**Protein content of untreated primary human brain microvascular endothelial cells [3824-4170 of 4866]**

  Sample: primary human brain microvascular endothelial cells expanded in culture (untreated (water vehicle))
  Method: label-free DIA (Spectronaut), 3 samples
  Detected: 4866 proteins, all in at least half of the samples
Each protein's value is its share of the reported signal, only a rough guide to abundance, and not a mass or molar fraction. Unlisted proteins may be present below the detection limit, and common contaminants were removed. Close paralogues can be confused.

3824. VPS50; 8.1 ppm
3825. GGA1; 8 ppm
3826. WAC; 8 ppm
3827. BAK1; 8 ppm
3828. CFDP1; 8 ppm
3829. INTS6; 8 ppm
3830. ACBD6; 8 ppm
3831. UBQLN4; 8 ppm
3832. HLA-E; 8 ppm
3833. CBLB; 8 ppm
3834. GTPBP6; 7.9 ppm
3835. MZT2A; 7.9 ppm
3836. PHKG2; 7.9 ppm
3837. PTK7; 7.9 ppm
3838. TM9SF1; 7.9 ppm
3839. ZFAND6; 7.9 ppm
3840. RALGPS2; 7.9 ppm
3841. RANBP9; 7.9 ppm
3842. ITPRIP; 7.9 ppm
3843. SHTN1; 7.9 ppm
3844. TMUB1; 7.9 ppm
3845. GLMP; 7.9 ppm
3846. RNF114; 7.9 ppm
3847. CSNK1E; 7.9 ppm
3848. CCDC86; 7.9 ppm
3849. PPP2R3A; 7.9 ppm
3850. ARID2; 7.8 ppm
3851. ERLEC1; 7.8 ppm
3852. ELOVL1; 7.8 ppm
3853. PREX1; 7.8 ppm
3854. DBT; 7.8 ppm
3855. PTPN2; 7.8 ppm
3856. RTFDC1; 7.8 ppm
3857. MTM1; 7.8 ppm
3858. SIAE; 7.8 ppm
3859. SRA1; 7.7 ppm
3860. ABCA3; 7.7 ppm
3861. USP34; 7.7 ppm
3862. SSBP3; 7.7 ppm
3863. IPO11; 7.7 ppm
3864. OSBP2; 7.7 ppm
3865. GNB4; 7.7 ppm
3866. NDUFB6; 7.7 ppm
3867. MICALL1; 7.7 ppm
3868. TPRG1L; 7.7 ppm
3869. PKD2; 7.7 ppm
3870. CYFIP2; 7.7 ppm
3871. MRM3; 7.7 ppm
3872. SPRYD7; 7.7 ppm
3873. WDR4; 7.7 ppm
3874. TOM1L2; 7.7 ppm
3875. CD99L2; 7.7 ppm
3876. ATP5S; 7.7 ppm
3877. ASAP2; 7.6 ppm
3878. EPPK1; 7.6 ppm
3879. ARL2BP; 7.6 ppm
3880. RALGAPB; 7.6 ppm
3881. CNOT3; 7.6 ppm
3882. RMND1; 7.6 ppm
3883. TGOLN2; 7.6 ppm
3884. FTSJ1; 7.6 ppm
3885. KIAA1429; 7.6 ppm
3886. ATP9A; 7.6 ppm
3887. STAM; 7.5 ppm
3888. FOXRED1; 7.5 ppm
3889. MPZL1; 7.5 ppm
3890. DDX10; 7.5 ppm
3891. PCCA; 7.5 ppm
3892. NT5C2; 7.4 ppm
3893. ATF7IP; 7.4 ppm
3894. CYTH3; 7.4 ppm
3895. COQ9; 7.4 ppm
3896. NDUFA3; 7.4 ppm
3897. TBC1D17; 7.4 ppm
3898. CDIPT; 7.4 ppm
3899. PFKFB3; 7.4 ppm
3900. ARPIN; 7.4 ppm
3901. PPP3CC; 7.4 ppm
3902. UBE2S; 7.4 ppm
3903. KLHL22; 7.4 ppm
3904. DIDO1; 7.4 ppm
3905. SAAL1; 7.4 ppm
3906. NCBP3; 7.4 ppm
3907. ABCB10; 7.4 ppm
3908. PPFIA1; 7.4 ppm
3909. SREK1; 7.4 ppm
3910. VPS37B; 7.4 ppm
3911. BLOC1S1; 7.4 ppm
3912. AGPAT2; 7.3 ppm
3913. CBS; 7.3 ppm
3914. ATG16L1; 7.3 ppm
3915. NAGLU; 7.3 ppm
3916. SLC4A7; 7.3 ppm
3917. HAUS4; 7.3 ppm
3918. INTS5; 7.3 ppm
3919. PPP2R5C; 7.3 ppm
3920. MRPS25; 7.3 ppm
3921. MROH1; 7.3 ppm
3922. STAT5B; 7.2 ppm
3923. SSU72; 7.2 ppm
3924. CD55; 7.2 ppm
3925. ELMOD2; 7.2 ppm
3926. RANBP10; 7.2 ppm
3927. PSMB9; 7.2 ppm
3928. ANK2; 7.2 ppm
3929. SMG8; 7.2 ppm
3930. BRD2; 7.2 ppm
3931. VRK2; 7.2 ppm
3932. DECR2; 7.2 ppm
3933. NOL7; 7.2 ppm
3934. MOB3A; 7.2 ppm
3935. PDK3; 7.2 ppm
3936. MED14; 7.2 ppm
3937. ANKRD28; 7.1 ppm
3938. TSPAN13; 7.1 ppm
3939. MPP1; 7.1 ppm
3940. FRMD4A; 7.1 ppm
3941. YPEL5; 7.1 ppm
3942. FAT1; 7.1 ppm
3943. CUL7; 7.1 ppm
3944. MED24; 7 ppm
3945. PTX3; 7 ppm
3946. GEMIN6; 7 ppm
3947. GTF2B; 7 ppm
3948. NELFA; 7 ppm
3949. HEATR3; 7 ppm
3950. KIF11; 7 ppm
3951. CPSF4; 7 ppm
3952. PIK3R1; 7 ppm
3953. POLR2G; 7 ppm
3954. CDC42BPA; 7 ppm
3955. GTF2E2; 7 ppm
3956. CASP1; 7 ppm
3957. KIAA1191; 7 ppm
3958. TRUB1; 7 ppm
3959. RWDD1; 7 ppm
3960. MED4; 7 ppm
3961. MED12; 7 ppm
3962. SRCAP; 6.9 ppm
3963. FAM20B; 6.9 ppm
3964. MBOAT2; 6.9 ppm
3965. MIEF1; 6.9 ppm
3966. NAT1; 6.9 ppm
3967. MRPL55; 6.9 ppm
3968. ATP2C1; 6.9 ppm
3969. MRPL14; 6.9 ppm
3970. MRPL32; 6.8 ppm
3971. B3GAT3; 6.8 ppm
3972. GALM; 6.8 ppm
3973. SHKBP1; 6.8 ppm
3974. GOLGA7; 6.8 ppm
3975. CIT; 6.8 ppm
3976. LYSMD2; 6.8 ppm
3977. TBCK; 6.8 ppm
3978. THUMPD3; 6.8 ppm
3979. NUDT14; 6.8 ppm
3980. CNNM3; 6.8 ppm
3981. TKFC; 6.8 ppm
3982. SH3BP5; 6.8 ppm
3983. ZC3H11A; 6.8 ppm
3984. RSRC2; 6.8 ppm
3985. INPP5K; 6.7 ppm
3986. MRPS11; 6.7 ppm
3987. WASF1; 6.7 ppm
3988. EHMT2; 6.7 ppm
3989. WNK4; 6.7 ppm
3990. CHD1; 6.7 ppm
3991. TMEM41A; 6.7 ppm
3992. ZC3H4; 6.7 ppm
3993. PCCB; 6.7 ppm
3994. RETREG2; 6.7 ppm
3995. OTUD4; 6.7 ppm
3996. UBE2C; 6.7 ppm
3997. ITCH; 6.7 ppm
3998. C2CD5; 6.6 ppm
3999. ICAM1; 6.6 ppm
4000. OSBPL11; 6.6 ppm
4001. RB1; 6.6 ppm
4002. TMED3; 6.6 ppm
4003. CCNY; 6.6 ppm
4004. PRIM1; 6.6 ppm
4005. UNC13B; 6.6 ppm
4006. SLC38A7; 6.6 ppm
4007. CASKIN2; 6.6 ppm
4008. HAUS5; 6.6 ppm
4009. PTPRM; 6.5 ppm
4010. DNM1; 6.5 ppm
4011. WDR37; 6.5 ppm
4012. EFR3A; 6.5 ppm
4013. CREBBP; 6.5 ppm
4014. CDKAL1; 6.5 ppm
4015. RABL2B; 6.5 ppm
4016. SZRD1; 6.5 ppm
4017. ROMO1; 6.5 ppm
4018. FBLN1; 6.5 ppm
4019. NGLY1; 6.5 ppm
4020. TK1; 6.5 ppm
4021. SLBP; 6.5 ppm
4022. STX16; 6.4 ppm
4023. VIPAS39; 6.4 ppm
4024. PRKCI; 6.4 ppm
4025. NAA35; 6.4 ppm
4026. LGALS9; 6.4 ppm
4027. WDFY3; 6.4 ppm
4028. GCLC; 6.4 ppm
4029. ATG9A; 6.4 ppm
4030. LDHAL6B; 6.4 ppm
4031. SPATA5L1; 6.3 ppm
4032. UEVLD; 6.3 ppm
4033. NIPBL; 6.3 ppm
4034. CEP41; 6.3 ppm
4035. STK4; 6.3 ppm
4036. TFB1M; 6.3 ppm
4037. TK2; 6.2 ppm
4038. TM7SF3; 6.2 ppm
4039. LPCAT3; 6.2 ppm
4040. FUNDC2; 6.2 ppm
4041. ZZEF1; 6.2 ppm
4042. WAPL; 6.2 ppm
4043. DDX31; 6.2 ppm
4044. NTAN1; 6.2 ppm
4045. UBAP2; 6.2 ppm
4046. MIER1; 6.2 ppm
4047. UBAC2; 6.2 ppm
4048. PEX5; 6.1 ppm
4049. OGFOD1; 6.1 ppm
4050. RNASEH2C; 6.1 ppm
4051. DCP1A; 6.1 ppm
4052. ORC4; 6.1 ppm
4053. EXOC6B; 6.1 ppm
4054. KIF15; 6.1 ppm
4055. QSOX1; 6.1 ppm
4056. MBLAC2; 6.1 ppm
4057. SBF2; 6.1 ppm
4058. RTN4IP1; 6.1 ppm
4059. IFITM3; 6.1 ppm
4060. PALD1; 6.1 ppm
4061. THOC7; 6.1 ppm
4062. RAP1A; 6.1 ppm
4063. NMI; 6.1 ppm
4064. ADA; 6.1 ppm
4065. CENPB; 6.1 ppm
4066. TRAF2; 6.1 ppm
4067. UBA7; 6.1 ppm
4068. CAMK1; 6 ppm
4069. TMEM55B; 6 ppm
4070. SASH1; 6 ppm
4071. ALG11; 6 ppm
4072. CHD8; 6 ppm
4073. NCOA7; 6 ppm
4074. ADGRG1; 6 ppm
4075. TRIP4; 6 ppm
4076. FBXL20; 6 ppm
4077. MLLT1; 6 ppm
4078. MT-ND5; 5.9 ppm
4079. MACROD1; 5.9 ppm
4080. RACGAP1; 5.9 ppm
4081. IRAK1; 5.9 ppm
4082. AKR1C3; 5.9 ppm
4083. TMEM35A; 5.9 ppm
4084. HDDC2; 5.9 ppm
4085. INTS7; 5.9 ppm
4086. SDF2; 5.9 ppm
4087. MXRA7; 5.9 ppm
4088. PDCD2; 5.9 ppm
4089. WWP2; 5.9 ppm
4090. TUBGCP4; 5.9 ppm
4091. FLCN; 5.9 ppm
4092. BLOC1S4; 5.8 ppm
4093. ADAM17; 5.8 ppm
4094. GSKIP; 5.8 ppm
4095. AGO1; 5.8 ppm
4096. SPC25; 5.8 ppm
4097. MNAT1; 5.8 ppm
4098. GMPR; 5.8 ppm
4099. USP13; 5.8 ppm
4100. PRAG1; 5.8 ppm
4101. GTPBP10; 5.7 ppm
4102. MTG1; 5.7 ppm
4103. LYRM7; 5.7 ppm
4104. INTS14; 5.7 ppm
4105. HPF1; 5.7 ppm
4106. FAM57A; 5.7 ppm
4107. STX3; 5.7 ppm
4108. KDM2A; 5.7 ppm
4109. PCYOX1L; 5.6 ppm
4110. RBM7; 5.6 ppm
4111. TNC; 5.6 ppm
4112. WRB; 5.6 ppm
4113. ANKRD13A; 5.6 ppm
4114. PHF14; 5.6 ppm
4115. RCOR1; 5.6 ppm
4116. PLD2; 5.6 ppm
4117. GGA2; 5.6 ppm
4118. URM1; 5.6 ppm
4119. ERCC6L; 5.6 ppm
4120. MARCH5; 5.6 ppm
4121. MGRN1; 5.6 ppm
4122. THADA; 5.6 ppm
4123. TARBP2; 5.5 ppm
4124. ANKZF1; 5.5 ppm
4125. PRSS23; 5.5 ppm
4126. MDK; 5.5 ppm
4127. BOLA1; 5.5 ppm
4128. CTIF; 5.5 ppm
4129. SETD7; 5.5 ppm
4130. MT-ND1; 5.5 ppm
4131. PNPLA2; 5.4 ppm
4132. ENDOG; 5.4 ppm
4133. SMAP2; 5.4 ppm
4134. ABCD1; 5.4 ppm
4135. RPRD2; 5.4 ppm
4136. BCAR3; 5.4 ppm
4137. MLST8; 5.4 ppm
4138. Non; 5.4 ppm
4139. SDHC; 5.3 ppm
4140. MICU1; 5.3 ppm
4141. BMPR2; 5.3 ppm
4142. LMO7; 5.3 ppm
4143. KIF1C; 5.3 ppm
4144. FARS2; 5.3 ppm
4145. WDR92; 5.3 ppm
4146. DMAP1; 5.3 ppm
4147. MARC2; 5.2 ppm
4148. MIPEP; 5.2 ppm
4149. DNAJB6; 5.2 ppm
4150. CTDNEP1; 5.2 ppm
4151. FKBP14; 5.2 ppm
4152. RBM15B; 5.2 ppm
4153. BNIP2; 5.2 ppm
4154. COMMD5; 5.2 ppm
4155. PLSCR1; 5.2 ppm
4156. COQ8A; 5.2 ppm
4157. NR2C2AP; 5.2 ppm
4158. INTS9; 5.2 ppm
4159. USP32; 5.2 ppm
4160. BICD1; 5.2 ppm
4161. LRRC20; 5.2 ppm
4162. ALG9; 5.2 ppm
4163. PPP1R2; 5.2 ppm
4164. TMEM192; 5.2 ppm
4165. OPA3; 5.1 ppm
4166. UTP11; 5.1 ppm
4167. SMYD3; 5.1 ppm
4168. VPS8; 5.1 ppm
4169. SOS1; 5.1 ppm
4170. SPAST; 5.1 ppm